Glycine max TOG domain-containing protein (LOC100780183)

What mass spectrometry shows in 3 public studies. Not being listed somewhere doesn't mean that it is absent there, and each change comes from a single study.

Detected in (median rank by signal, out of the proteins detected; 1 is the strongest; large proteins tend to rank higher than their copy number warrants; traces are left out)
- alternative protein food: #1700 of 4300 (1 study)
- seed: #2200 of 3500 (1 study)
- root: #3300 of 5500 (1 study)